**Gns (N-acetylglucosamine-6-sulfatase) in Rattus norvegicus**

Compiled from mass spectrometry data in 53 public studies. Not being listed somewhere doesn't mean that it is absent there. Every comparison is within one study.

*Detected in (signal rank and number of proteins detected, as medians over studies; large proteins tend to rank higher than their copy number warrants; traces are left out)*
- urine; rank 150 of 1900 (1 study)
- bone marrow mesenchymal stromal cells; rank 400 of 7300 (1 study)
- R28 cells; rank 360 of 4200 (1 study)
- atrial cardiomyocytes; rank 430 of 4400 (1 study)
- oligodendrocyte precursor cells; rank 400 of 3400 (1 study)
- RCS cells; rank 410 of 3400 (1 study)
- Sertoli cells; rank 520 of 4400 (1 study)
- skin; rank 220 of 780 (1 study)
- kidney; rank 740 of 6200 (4 studies, 370 to 910)
- NR8383 cells; rank 740 of 6000 (1 study)
- INS-1 cells; rank 750 of 5000 (1 study)
- intestinal fluid; rank 240 of 480 (1 study)
- INS-1E cells; rank 860 of 6300 (2 studies, 560 to 1200)
- kidney tubules; rank 900 of 5900 (1 study)
- cardiomyocyte-neuron co-culture; rank 860 of 2500 (1 study)
- glomerulus; rank 1500 of 6200 (1 study)
- cardiomyocytes; rank 1200 of 4200 (2 studies, 1200 to 1300)
- astrocytes; rank 1200 of 3700 (1 study)
- cultured neuronal cells; rank 1600 of 6300 (1 study)
- cardiac fibroblasts; rank 1200 of 2800 (1 study)
- lung; rank 2000 of 7600 (2 studies, 1900 to 2200)
- submandibular gland; rank 1700 of 4700 (1 study)
- PC12 cells; rank 1600 of 3700 (2 studies, 680 to 2500)
- cortical neurons; rank 1600 of 3300 (2 studies, 950 to 2200)
- liver; rank 1800 of 3700 (7 studies, 970 to 2300)
- thymus; rank 1900 of 3800 (1 study)
- heart primordium; rank 2700 of 7200 (1 study)
- neurointermediate lobe of pituitary; rank 2600 of 7000 (1 study)
- testis; rank 2400 of 5600 (1 study)
- heart; rank 2600 of 6500 (2 studies, 2500 to 2800)
- frontal cortex; rank 2700 of 6700 (1 study)
- prostate; rank 2100 of 3900 (1 study)
- ovary; rank 1600 of 2400 (1 study)
- heart left ventricle; rank 2000 of 3300 (1 study)
- primitive heart tube; rank 3100 of 7100 (1 study)
- skeletal muscle; rank 2300 of 3400 (1 study)
- trigeminal ganglion; rank 3000 of 4800 (1 study)
- hippocampus; rank 3900 of 8000 (3 studies, 3800 to 4300)
- spermatocytes; rank 3000 of 4300 (1 study)
- left ventricle; rank 3400 of 5400 (1 study)
- left atrium; rank 3500 of 5600 (1 study)
- right atrium; rank 3600 of 5700 (1 study)
- right ventricle; rank 3700 of 5300 (1 study)
- spinal cord; rank 4500 of 6900 (2 studies, 4200 to 4900)

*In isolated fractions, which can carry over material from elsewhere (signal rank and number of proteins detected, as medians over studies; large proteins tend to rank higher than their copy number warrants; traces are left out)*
- INS-1E cells, membranes; rank 760 of 9300 (1 study)

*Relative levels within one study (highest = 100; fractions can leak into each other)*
- kidney 100, lung 29, testis 22, skeletal muscle 19
- fractions of INS-1E cells: membranes 100, whole 61, nucleus 15, cytoplasm 5

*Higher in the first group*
- membrane-enriched fraction of rat L6 myoblast cell line differentiated into myotubes; 3 days of differentiation vs undifferentiated myoblasts: 1.7× (n=3)
- membrane-enriched fraction of rat L6 myoblast cell line differentiated into myotubes; 7-day myotubes vs undifferentiated myoblasts: 1.7× (n=3)
- liver of male Sprague-Dawley rats; pork protein diet vs casein diet: 1.5× (n=10)
- rat RCS chondrosarcoma cells; Torin1 vs untreated, wild type: 1.5× (n=4)
- rat RCS chondrosarcoma cells; Torin1 vs untreated, Fam134a knockout: 1.6× (n=4)

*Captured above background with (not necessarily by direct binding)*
- streptavidin pull-downs of pacSph-labelled sphingolipid-protein complexes from Sgpl1-knockout rat Ins1E cells; UV crosslinking vs no UV, after pacSph labelling: 18× (n=4, technical repeats)

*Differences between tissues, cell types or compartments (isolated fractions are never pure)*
- femoral bone tissue of rats; defect callus with scaffold vs contralateral bone, diabetic rats, 21 days: 1.5× higher (n=4)
- Rattus norvegicus INS-1E cells; cytoplasm vs total lysate: 17× lower (n=3)
- Rattus norvegicus INS-1E cells; nucleus vs total lysate: 4.3× lower (n=3)
- Rattus norvegicus; kidney vs liver: 3.2× higher (n=3)
- Rattus norvegicus; tubules vs glomeruli, after ex vivo perifusion: 2.7× higher (n=3)
- Rattus norvegicus; lung vs kidney: 3.6× lower (n=4)
- Rattus norvegicus; leg muscle vs kidney: 4.7× lower (n=4)
- Rattus norvegicus; testis vs kidney: 4.4× lower (n=4)